Title: Lipids of sciatic nerve from lean db/m control mice, negative-ion LC-MS

Sciatic nerves were dissected from db/m mice, the non-diabetic heterozygous controls for db/db mice, which lack functional leptin receptor signalling and develop type 2 diabetes with peripheral neuropathy. Lipids were measured by reversed-phase LC-MS in negative ion mode.

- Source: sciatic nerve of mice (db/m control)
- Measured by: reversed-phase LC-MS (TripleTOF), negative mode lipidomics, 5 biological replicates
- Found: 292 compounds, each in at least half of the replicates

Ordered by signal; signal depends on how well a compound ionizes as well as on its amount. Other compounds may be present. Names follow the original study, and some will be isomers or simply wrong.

- FA 16:0
- FA 18:0
- PE P-36:2
- FA 18:1
- PE P-36:1
- FA 22:1
- PE P-34:1
- PC 34:1
- FA 18:2
- PE 36:2
- PC 42:1
- PS 36:2
- Arachidonic acid
- PE P-36:3
- PS 36:1
- PE 42:1
- PE 36:1
- PE P-34:2
- LPE 18:1
- PE P-38:5
- FA 24:0
- PC 32:1
- PC 36:1
- PC 40:1
- PE 38:6
- PE P-38:6
- PE P-40:4
- FA 22:0
- PE P-38:4
- PE 40:6
- FA 24:1
- FA 20:0
- PE 38:4
- PC 34:2
- PE P-40:5
- PE P-36:4
- PS 38:4
- PC 32:0
- PE P-40:6
- PE 36:4
- PC 38:6
- PS 42:5
- PE 38:5
- PC 41:1
- PC 42:2
- CL 74:5
- CL 74:7
- PC 36:2
- PE 36:3
- PC 30:0
- PE 40:7
- PC 38:1
- PE 40:8
- PE P-32:1
- PI 38:4
- FA 20:1
- PE P-34:0
- PE 40:1
- PE 34:2
- PC 44:1
- PE 40:5
- PG 36:0
- PS 40:2
- PS 40:1
- PC 36:4
- PC 43:1
- PS 40:6
- PC 32:2
- PC 35:1
- PE P-38:3
- PS 34:1
- PE 42:2
- PA 38:1
- PC 38:3
- PS 42:2
- PC 40:2
- CL 82:15
- PS 38:1
- PG 36:1
- PA 36:1
- PE P-38:2
- PC 40:9
- PS 40:5
- PC 38:5
- PI 38:3
- PC 39:1
- PI 34:1
- PE 40:2
- PE 32:1
- LPE 16:0
- FA 20:2
- PE 38:3
- PC 36:3
- LPE 18:0
- PC 38:4
- PE P-40:2
- PE P-40:1
- PS 36:3
- PE 41:1
- PE 38:1
- CL 66:1
- PS 42:6
- PC 38:7
- PC 40:0
- CL 78:5
- PS 35:1
- PS 38:3
- CL 76:1
- PC 33:1
- PE 34:3
- PE 35:1
- CL 78:1
- PS 38:2
- CL 70:5
- PE P-42:4
- PE 36:5
- PE P-42:5
- PE 36:0
- PE 38:2
- PE 42:10
- CL 74:9
- PE 35:2
- PE 42:9
- PC 44:2
- PC 44:4
- PI 36:2
- PC 34:3
- PS 38:5
- CL 72:1
- CL 72:3
- PE 44:1
- PE P-36:5
- PC 38:2
- PG 34:1
- PC 34:4
- FA 22:2
- CL 74:3
- PE 38:7
- PE P-33:1
- PC 37:1
- PE 40:4
- PC 44:3
- FA 24:2
- LPE 22:6
- PC 42:3
- PE 43:1
- PC 40:8
- PE 33:1
- PI 38:6
- PC 28:0
- PS 40:7
- PG 36:2
- PE P-42:6
- PC 36:5
- PE 42:8
- PI 36:1
- PC 30:1
- PI 36:4
- PE P-32:0
- PS 40:4
- PI 38:5
- PA 39:2
- PI 34:2
- PA 36:2
- PE 33:2
- PS 44:11
- PC 41:2
- PE 42:3
- CL 78:13
- PA 38:2
- PC 37:6
- PA 40:4
- CL 68:1
- PE 42:7
- PC 31:0
- PA 35:1
- PC 33:0
- LPE 20:4
- CL 78:4
- PA 40:6
- LPE 18:2
- PS 34:2
- PE 39:6
- PC 44:5
- PG 38:6
- PE 44:10
- PA 40:5
- PC 43:2
- PA 38:3
- PC 35:0
- PC 42:4
- PE 39:7
- PC 40:7
- PG 32:0
- PC 35:2
- PE 44:2
- PI 40:6
- PC 36:0
- PA 34:1
- CL 82:5
- PS 40:3
- PE 40:3
- PG 40:6
- PE 41:6
- LPE 16:1
- PE 35:3
- LPE 22:4
- PE 42:11
- PC 33:2
- PC 40:4
- PE 37:5
- PE 39:1
- LPE 24:0
- PE 32:2
- PE 42:6
- PI 36:3
- PC 29:0
- PS 42:1
- CL 80:13
- PC 40:3
- PS 38:6
- LPE 22:5
- PS 39:1
- PE 44:4
- CL 86:13
- PC 43:4
- FA 22:3
- PE 37:4
- PA 42:1
- PE 40:9
- CL 76:7
- CL 66:3
- PS 46:10
- CL 72:7
- PE 35:4
- PE 37:1
- PE P-42:1
- PS 36:4
- PC 40:5
- PG 40:7
- PC 37:5
- PC 42:5
- PC 31:1
- PI 40:5
- PE 34:1
- PE 44:3
- PC 37:4
- PC 42:6
- LPE 20:1
- PG 33:0
- PC 36:6
- PC 39:6
- PC 46:1
- PA 44:1
- CL 70:1
- PE 30:0
- PC 42:10
- FA 24:3
- PC 35:4
- PG 36:3
- PC 46:4
- PG 36:4
- CL 82:17
- PC 35:3
- CL 70:7
- PC 41:6
- PE 34:4
- PC 39:7
- PC 46:5
- LPE 20:3
- PA 39:0
- PG 40:8
- PC 38:8
- PG 44:11
- PE 36:6
- CL 80:7
- CL 76:12
- CL 74:11
- PE 32:0
- PS 40:8
- PS 42:10
- CL 72:6
- PG 34:2
- PC 42:9
- CL 72:5
- CL 72:8
- PG 42:9
- PS 36:5
- LPE 20:5
- CL 74:8
- CL 76:11
- PC 24:6

Alongside the free fatty acids, ether-linked ethanolamine phospholipids (PE P-36:2, PE P-36:1, PE P-34:1) dominate, which fits the plasmalogen-rich myelin that wraps peripheral axons. Species with saturated or monounsaturated very long total chains, such as PC 42:1 and PE 42:1, also rank high.